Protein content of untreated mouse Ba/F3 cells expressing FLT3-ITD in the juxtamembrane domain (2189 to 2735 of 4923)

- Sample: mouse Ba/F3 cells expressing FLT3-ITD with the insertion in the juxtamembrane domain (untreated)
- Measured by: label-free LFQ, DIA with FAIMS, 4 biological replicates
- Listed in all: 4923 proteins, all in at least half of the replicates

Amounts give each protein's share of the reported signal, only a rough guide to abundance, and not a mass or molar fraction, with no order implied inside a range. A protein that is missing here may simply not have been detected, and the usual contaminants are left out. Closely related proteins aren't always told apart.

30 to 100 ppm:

| Gene | Accession |
| --- | --- |
| Aaas | P58742 |
| Abca2 | P41234 |
| Abhd11 | Q8K4F5 |
| Abhd12 | Q99LR1 |
| Acbd3 | Q8BMP6 |
| Acot2 | Q9QYR9 |
| Acox1 | Q9R0H0 |
| Acsl1 | P41216 |
| Acsl3 | Q9CZW4 |
| Actr10 | Q9QZB7 |
| Adam17 | Q9Z0F8 |
| Adprs | Q8CG72 |
| Afg3l1 | Q920A7 |
| Agfg1 | Q8K2K6 |
| Aim2 | Q91VJ1 |
| Ak6 | Q8VCP8 |
| Akap8 | Q9DBR0 |
| Aldh3a2 | P47740 |
| Aldh6a1 | Q9EQ20 |
| Anapc4 | Q91W96 |
| Ankrd28 | Q505D1 |
| Anln | Q8K298 |
| Ano6 | Q6P9J9 |
| Ap2s1 | P62743 |
| Apoo | Q9DCZ4 |
| Appl1 | Q8K3H0 |
| Arf4 | P61750 |
| Arf5 | P84084 |
| Arhgap4 | Q80Z68 |
| Arhgap45 | Q3TBD2 |
| Arhgap6 | O54834 |
| Armc8 | Q9DBR3 |
| Arrb1 | Q8BWG8 |
| Asf1a | Q9CQE6 |
| Atg2b | Q80XK6 |
| Atp11b | Q6DFW5 |
| Atp2b1 | G5E829 |
| Atp6v1c1 | Q9Z1G3 |
| Atpaf2 | Q91YY4 |
| Babam2 | Q8K3W0 |
| Bak1 | O08734 |
| Baz1a | O88379 |
| Bckdhb | Q6P3A8 |
| Brd7 | O88665 |
| Brk1 | Q91VR8 |
| Bud23 | Q9CY21 |
| Bud31 | Q6PGH1 |
| Camk2g | Q923T9 |
| Carhsp1 | Q9CR86 |
| Casp6 | O08738 |
| Cbl | P22682 |
| Ccdc47 | Q9D024 |
| Ccdc50 | Q810U5 |
| Ccna2 | P51943 |
| Cd63 | P41731 |
| Cdc73 | Q8JZM7 |
| Cdipt | Q8VDP6 |
| Cdk13 | Q69ZA1 |
| Cdk17 | Q8K0D0 |
| Cdk2 | P97377 |
| Cdk9 | Q99J95 |
| Cdv3 | Q4VAA2 |
| Cep170 | Q6A065 |
| Chchd6 | Q91VN4 |
| Chd2 | E9PZM4 |
| Chmp2a | Q9DB34 |
| Chp1 | P61022 |
| Cip2a | Q8BWY9 |
| Cit | P49025 |
| Clasp1 | Q80TV8 |
| Clcc1 | Q99LI2 |
| Clk3 | O35492 |
| Clpb | Q60649 |
| Cltb | Q6IRU5 |
| Cmss1 | Q9CZT6 |
| Cnot10 | Q8BH15 |
| Cnot2 | Q8C5L3 |
| Cnot3 | Q8K0V4 |
| Coasy | Q9DBL7 |
| Cog4 | Q8R1U1 |
| Cog5 | Q8C0L8 |
| Commd3 | Q63829 |
| Commd4 | Q9CQ02 |
| Commd8 | Q9CZG3 |
| Coq9 | Q8K1Z0 |
| Crkl | P47941 |
| Cwc27 | Q3TKY6 |
| Cwf19l1 | Q8CI33 |
| Cybc1 | Q3TYS2 |
| Cyfip1 | Q7TMB8 |
| Dad1 | P61804 |
| Dap | Q91XC8 |
| Dbr1 | Q923B1 |
| Dcaf8 | Q8N7N5 |
| Dcaf8l | A2AHY8 |
| Dctpp1 | Q9QY93 |
| Dcun1d5 | Q9CXV9 |
| Ddi2 | A2ADY9 |
| Ddx20 | Q9JJY4 |
| Ddx49 | Q4FZF3 |
| Degs1 | O09005 |
| Dera | Q91YP3 |
| Dhrs1 | Q99L04 |
| Dhrs4 | Q99LB2 |
| Dhx16 | G3X8X0 |
| Dhx37 | Q6NZL1 |
| Dido1 | Q8C9B9 |
| Dimt1 | Q9D0D4 |
| Dip2b | Q3UH60 |
| Dnajb1 | Q9QYJ3 |
| Dnajc10 | Q9DC23 |
| Dnajc5 | P60904 |
| Dpf2 | Q61103 |
| Dpp9 | Q8BVG4 |
| Dusp3 | Q9D7X3 |
| Dynlrb1 | P62627 |
| Echdc1 | Q9D9V3 |
| Eed | Q921E6 |
| Ehmt1 | Q5DW34 |
| Eipr1 | Q8K0G5 |
| Eloa | Q8CB77 |
| Emc3 | Q99KI3 |
| Enoph1 | Q8BGB7 |
| Epdr1 | Q99M71 |
| Erc1 | Q99MI1 |
| Ercc3 | P49135 |
| Erlin2 | Q8BFZ9 |
| Esf1 | Q3V1V3 |
| Esyt2 | Q3TZZ7 |
| Etfdh | Q921G7 |
| Exoc1 | Q8R3S6 |
| Exoc2 | Q9D4H1 |
| Exoc4 | O35382 |
| Exoc7 | O35250 |
| Exoc8 | Q6PGF7 |
| Exosc3 | Q7TQK4 |
| Exosc6 | Q8BTW3 |
| Ezh2 | Q61188 |
| Faf1 | P54731 |
| Faim | Q9WUD8 |
| Fam50a | Q9WV03 |
| Fam98a | Q3TJZ6 |
| Fanci | Q8K368 |
| Fhl3 | Q9R059 |
| Fibp | Q9JI19 |
| Fli1 | P26323 |
| Foxk1 | P42128 |
| Foxp1 | P58462 |
| Fyb1 | O35601 |
| Galnt1 | O08912 |
| Gatad2a | Q8CHY6 |
| Gclc | P97494 |
| Gda | Q9R111 |
| Gdi1 | P50396 |
| Get4 | Q9D1H7 |
| Gmppa | Q922H4 |
| Gmppb | Q8BTZ7 |
| Gmpr2 | Q99L27 |
| Gnl3l | Q6PGG6 |
| Gnpat | P98192 |
| Golga3 | P55937 |
| Golm1 | Q91XA2 |
| Gopc | Q8BH60 |
| Gpkow | Q56A08 |
| Gpt2 | Q8BGT5 |
| Gpx4 | O70325 |
| Gsdmd | Q9D8T2 |
| Gss | P51855 |
| Gtf2a1 | Q99PM3 |
| Gtf2e2 | Q9D902 |
| Gtf3c1 | Q8K284 |
| H6pd | Q8CFX1 |
| Hagh | Q99KB8 |
| Hdac3 | O88895 |
| Hddc2 | Q3SXD3 |
| Heatr5b | Q8C547 |
| Heatr6 | Q6P1G0 |
| Helb | Q6NVF4 |
| Hgs | Q99LI8 |
| Hikeshi | Q9DD02 |
| Hip1r | Q9JKY5 |
| Hs1bp3 | Q3TC93 |
| Htra2 | Q9JIY5 |
| Iap | P03975 |
| Ifrd2 | Q9D8U0 |
| Igbp1 | Q61249 |
| Ikbkb | O88351 |
| Inf2 | Q0GNC1 |
| Inpp5b | Q8K337 |
| Ints14 | Q8R3P6 |
| Ints2 | Q80UK8 |
| Ints5 | Q8CHT3 |
| Ints6 | Q6PCM2 |
| Ints9 | Q8K114 |
| Itm2b | O89051 |
| Jak1 | P52332 |
| Jpt1 | P97825 |
| Jpt2 | Q6PGH2 |
| Kat7 | Q5SVQ0 |
| Kcnab2 | P62482 |
| Kdsr | Q6GV12 |
| Khdc4 | Q3TCX3 |
| Kif23 | E9Q5G3 |
| Kifc5b | E9PUA5 |
| Klc1 | O88447 |
| Klhdc4 | Q921I2 |
| Kntc1 | Q8C3Y4 |
| Kpna4 | O35343 |
| Kras | P32883 |
| Kti12 | Q9D1R2 |
| Lactb2 | Q99KR3 |
| Lamtor1 | Q9CQ22 |
| Las1l | A2BE28 |
| Leo1 | Q5XJE5 |
| Lgals3 | P16110 |
| Lima1 | Q9ERG0 |
| Limd2 | Q8BGB5 |
| Llgl1 | Q80Y17 |
| Lmf2 | Q8C3X8 |
| Lsm1 | Q8VC85 |
| Lsm12 | Q9D0R8 |
| Ltv1 | Q6NSQ7 |
| Luc7l | Q9CYI4 |
| Luc7l3 | Q5SUF2 |
| Macrod1 | Q922B1 |
| Magt1 | Q9CQY5 |
| Mak16 | Q8BGS0 |
| Manba | Q8K2I4 |
| Marchf5 | Q3KNM2 |
| Mbd3 | Q9Z2D8 |
| Mcfd2 | Q8K5B2 |
| Mcts1 | Q9DB27 |
| Mecr | Q9DCS3 |
| Med1 | Q925J9 |
| Mettl1 | Q9Z120 |
| Mettl16 | Q9CQG2 |
| Mettl3 | Q8C3P7 |
| Mfap1 | Q9CQU1 |
| Mia3 | Q8BI84 |
| Mios | Q8VE19 |
| Mon2 | Q80TL7 |
| Morf4l1 | P60762 |
| Mpp1 | P70290 |
| Mrfap1 | Q9CQL7 |
| Mrpl1 | Q99N96 |
| Mrpl17 | Q9D8P4 |
| Mrpl39 | Q9JKF7 |
| Mrpl46 | Q9EQI8 |
| Mrpl48 | Q8JZS9 |
| Mrpl9 | Q99N94 |
| Mrps10 | Q80ZK0 |
| Mrps17 | Q9CQE3 |
| Mrps2 | Q924T2 |
| Mrps23 | Q8VE22 |
| Mrps26 | Q80ZS3 |
| Mrps27 | Q8BK72 |
| Mrps35 | Q8BJZ4 |
| Mrps5 | Q99N87 |
| Mrps7 | Q80X85 |
| Msh3 | P13705 |
| Msra | Q9D6Y7 |
| Mta3 | Q924K8 |
| Mtarc2 | Q922Q1 |
| Mtch1 | Q791T5 |
| Mtor | Q9JLN9 |
| Mtpap | Q9D0D3 |
| Mvp | Q9EQK5 |
| Myef2 | Q8C854 |
| Myl12b/Myl9 | Q3THE2 |
| Nadk2 | Q8C5H8 |
| Naxd | Q9CZ42 |
| Ncapd3 | Q6ZQK0 |
| Ncbp2 | Q9CQ49 |
| Ncdn | Q9Z0E0 |
| Ndufa2 | Q9CQ75 |
| Ndufb10 | Q9DCS9 |
| Ndufb8 | Q9D6J5 |
| Ndufb9 | Q9CQJ8 |
| Nek6 | Q9ES70 |
| Nek7 | Q9ES74 |
| Nelfb | Q8C4Y3 |
| Nelfcd | Q922L6 |
| Nemf | Q8CCP0 |
| Nfu1 | Q9QZ23 |
| Nfx1 | B1AY10 |
| Nherf2 | Q9JHL1 |
| Nhlrc2 | Q8BZW8 |
| Nipsnap1 | O55125 |
| Nipsnap2 | O55126 |
| Nit2 | Q9JHW2 |
| Nmd3 | Q99L48 |
| Nol7 | Q9D7Z3 |
| Nomo1 | Q6GQT9 |
| Nop10 | Q9CQS2 |
| Nop53 | Q8BK35 |
| Nploc4 | P60670 |
| Nrbp1 | Q99J45 |
| Nsa2 | Q9CR47 |
| Nub1 | P54729 |
| Nudt2 | P56380 |
| Nup43 | P59235 |
| Nup58 | Q8R332 |
| Nup85 | Q8R480 |
| Oas1a | P11928 |
| Osgep | Q8BWU5 |
| Otud6b | Q8K2H2 |
| Ovca2 | Q9D7E3 |
| Paip2 | Q9D6V8 |
| Palm | Q9Z0P4 |
| Parp2 | O88554 |
| Patl1 | Q3TC46 |
| Pbk | Q9JJ78 |
| Pccb | Q99MN9 |
| Pcf11 | G3X9Z4 |
| Pcid2 | Q8BFV2 |
| Pcyt1a | P49586 |
| Pdcd4 | Q61823 |
| Pdhx | Q8BKZ9 |
| Pdia5 | Q921X9 |
| Pdk1 | Q8BFP9 |
| Pdlim7 | Q3TJD7 |
| Pdp2 | Q504M2 |
| Pdpk1 | Q9Z2A0 |
| Pdxk | Q8K183 |
| Pgm3 | Q9CYR6 |
| Phip | Q8VDD9 |
| Pigk | Q9CXY9 |
| Pigt | Q8BXQ2 |
| Pik3ap1 | Q9EQ32 |
| Pik3r1 | P26450 |
| Pip4k2b | Q80XI4 |
| Pithd1 | Q8BWR2 |
| Pla2g15 | Q8VEB4 |
| Plekha5 | E9Q6H8 |
| Plk1 | Q07832 |
| Pmm2 | Q9Z2M7 |
| Pmvk | Q9D1G2 |
| Pofut1 | Q91ZW2 |
| Poglut2 | Q9JHP7 |
| Polb | Q8K409 |
| Pole | Q9WVF7 |
| Polr2c | P97760 |
| Polr2g | P62488 |
| Polr2i | P60898 |
| Pop1 | Q9D4G5 |
| Ppie | Q9QZH3 |
| Ppil2 | Q9D787 |
| Ppil4 | Q9CXG3 |
| Ppm1a | P49443 |
| Ppp1cb | P62141 |
| Ppp1r11 | Q8K1L5 |
| Ppp2r5c | Q60996 |
| Ppp3r1 | Q63810 |
| Ppp6r1 | Q7TSI3 |
| Prc1 | Q99K43 |
| Prcc | Q9EQC8 |
| Preb | Q9WUQ2 |
| Prkaca | P05132 |
| Prkar2a | P12367 |
| Prkca | P20444 |
| Prkd2 | Q8BZ03 |
| Prmt3 | Q922H1 |
| Prorsd1 | Q9D820 |
| Prp4k | Q61136 |
| Prpf38a | Q4FK66 |
| Prpf38b | Q80SY5 |
| Prpf39 | Q8K2Z2 |
| Prrc1 | Q3UPH1 |
| Psme4 | Q5SSW2 |
| Psmf1 | Q8BHL8 |
| Psmg1 | Q9JK23 |
| Ptcd3 | Q14C51 |
| Ptgr3 | Q8BGC4 |
| Ptpmt1 | Q66GT5 |
| Ptpn1 | P35821 |
| Purb | O35295 |
| Pus10 | Q9D3U0 |
| Qki | Q9QYS9 |
| Rab27a | Q9ERI2 |
| Rab3gap1 | Q80UJ7 |
| Rab8a | P55258 |
| Rab8b | P61028 |
| Rabggta | Q9JHK4 |
| Rap2c | Q8BU31 |
| Rasa1 | E9PYG6 |
| Rasa3 | Q60790 |
| Rasal3 | Q8C2K5 |
| Rasgrp2 | Q9QUG9 |
| Rassf2 | Q8BMS9 |
| Rbm17 | Q8JZX4 |
| Rbm6 | S4R1W5 |
| Rbpj | P31266 |
| Rcor1 | Q8CFE3 |
| Rela | Q04207 |
| Rexo4 | Q6PAQ4 |
| Rhot1 | Q8BG51 |
| Rin3 | P59729 |
| Rnaseh2c | Q9CQ18 |
| Rnasel | Q05921 |
| Rnaset2 | Q9CQ01 |
| Rnf113a2 | Q14B01 |
| Rnf20 | Q5DTM8 |
| Rpap1 | Q80TE0 |
| Rpia | P47968 |
| Rpp30 | O88796 |
| Rpp40 | Q8R1F9 |
| Rps6ka4 | Q9Z2B9 |
| Rpusd2 | Q149F1 |
| Rragc | Q99K70 |
| Rras2 | P62071 |
| Rsbn1l | D3Z0K6 |
| Rtf1 | A2AQ19 |
| Rwdd4 | Q9CPR1 |
| Saal1 | Q9D2C2 |
| Safb | D3YXK2 |
| Sbf1 | Q6ZPE2 |
| Scfd2 | Q8BTY8 |
| Scrib | Q80U72 |
| Scyl2 | G5E8J9 |
| Sdf4 | Q61112 |
| Sec16a | E9QAT4 |
| Sec24a | Q3U2P1 |
| Selenot | P62342 |
| Sephs2 | P97364 |
| Sepsecs | Q6P6M7 |
| Serf2 | P84102 |
| Setd7 | Q8VHL1 |
| Sfswap | Q3USH5 |
| Sgpl1 | Q8R0X7 |
| Sh3bgrl3 | Q91VW3 |
| Shc1 | P98083 |
| Sigmar1 | O55242 |
| Slc39a10 | Q6P5F6 |
| Slu7 | Q8BHJ9 |
| Slx9 | P58468 |
| Smad2 | Q62432 |
| Smarcd1 | Q61466 |
| Smc6 | Q924W5 |
| Smndc1 | Q8BGT7 |
| Snx12 | O70493 |
| Spag9 | Q58A65 |
| Spats2 | Q8K1N4 |
| Spc24 | Q9D083 |
| Srbd1 | Q497V5 |
| Srek1 | Q8BZX4 |
| Srpra | Q9DBG7 |
| Srprb | P47758 |
| Srsf10 | Q9R0U0 |
| Ssbp1 | Q9CYR0 |
| Ssr3 | Q9DCF9 |
| Stam2 | O88811 |
| Stim1 | P70302 |
| Stk17b | Q8BG48 |
| Stk38 | Q91VJ4 |
| Strip1 | Q8C079 |
| Strn4 | P58404 |
| Syf2 | Q9D198 |
| Tab1 | Q8CF89 |
| Tap2 | P36371 |
| Tbc1d5 | Q80XQ2 |
| Tbcel | Q8C5W3 |
| Tbk1 | Q9WUN2 |
| Tdp1 | Q8BJ37 |
| Tecr | Q9CY27 |
| Tgfb1 | P04202 |
| Thoc6 | Q5U4D9 |
| Thyn1 | Q91YJ3 |
| Timeless | Q9R1X4 |
| Timm10 | P62073 |
| Timm29 | Q8BGX2 |
| Tmem109 | Q3UBX0 |
| Tmod3 | Q9JHJ0 |
| Tmx1 | Q8VBT0 |
| Tmx2 | Q9D710 |
| Tnfaip8l2 | Q9D8Y7 |
| Toe1 | Q9D2E2 |
| Tollip | Q9QZ06 |
| Tomm34 | Q9CYG7 |
| Tor1aip1 | Q921T2 |
| Tp53bp1 | P70399 |
| Tpd52 | Q62393 |
| Tpm4 | Q6IRU2 |
| Trappc11 | B2RXC1 |
| Trappc3 | O55013 |
| Trim33 | Q99PP7 |
| Trip11 | E9Q512 |
| Trmt1 | Q3TX08 |
| Trmt6 | Q8CE96 |
| Trmt61a | Q80XC2 |
| Trub1 | Q8C0D0 |
| Tut1 | Q8R3F9 |
| Txn2 | P97493 |
| Txndc17 | Q9CQM5 |
| Txnl4a | P83877 |
| Txnrd2 | Q9JLT4 |
| Ube2h | P62257 |
| Ube2s | Q921J4 |
| Ube3c | Q80U95 |
| Ubl4a | P21126 |
| Ubl5 | Q9EPV8 |
| Ubr1 | O70481 |
| Uck1 | P52623 |
| Ufd1 | P70362 |
| Ugdh | O70475 |
| Uhrf2 | Q7TMI3 |
| Unc13d | B2RUP2 |
| Upf2 | A2AT37 |
| Upp1 | P52624 |
| Urb2 | E9Q7L1 |
| Usp25 | P57080 |
| Utp3 | Q9JI13 |
| Vac14 | Q80WQ2 |
| Vamp7 | P70280 |
| Vars2 | Q3U2A8 |
| Vps26a | P40336 |
| Vps33b | P59016 |
| Vps35l | Q8BWQ6 |
| Vps36 | Q91XD6 |
| Vps39 | Q8R5L3 |
| Vps41 | Q5KU39 |
| Vps45 | P97390 |
| Vrk3 | Q8K3G5 |
| Vta1 | Q9CR26 |
| Washc2 | Q6PGL7 |
| Washc4 | Q3UMB9 |
| Wdr11 | Q8K1X1 |
| Wdr33 | Q8K4P0 |
| Wdr55 | Q9CX97 |
| Xrcc1 | Q60596 |
| Ybx3 | Q9JKB3 |
| Yme1l1 | O88967 |
| Ythdc1 | E9Q5K9 |
| Ythdf1 | P59326 |
| Zbtb8os | Q505B7 |
| Zc3h14 | Q8BJ05 |
| Zc3h18 | Q0P678 |
| Zc3h4 | Q6ZPZ3 |
| Zc3hc1 | Q80YV2 |
| Znf326 | O88291 |
| Znf512 | Q69Z99 |
| Znf622 | Q91VY9 |
| Znf830 | Q8R1N0 |
| Zng1 | Q8VEH6 |
| Zranb2 | Q9R020 |
| Zw10 | O54692 |
| Zyx | Q62523 |
| Zzef1 | Q5SSH7 |